**LMXM_21_1770 (Putative ATP synthase F1 subunit gamma protein), Leishmania mexicana**

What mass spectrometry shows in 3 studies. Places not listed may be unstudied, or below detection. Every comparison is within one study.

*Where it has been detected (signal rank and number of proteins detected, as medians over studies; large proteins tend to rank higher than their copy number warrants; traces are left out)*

- cultured cells; #130 of 500 (1 study)

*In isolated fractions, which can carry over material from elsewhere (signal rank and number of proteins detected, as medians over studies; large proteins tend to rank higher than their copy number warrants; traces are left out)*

- metacyclic promastigotes, flagella (Leishmania amazonensis with Leishmania mexicana with Leishmania infantum); #640 of 9100 (1 study)

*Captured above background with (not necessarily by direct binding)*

- live Leishmania mexicana promastigotes, streptavidin pull-down after click-chemistry labelling | probe 3 pull-down vs DMSO no-probe control | 2.7x (n=2)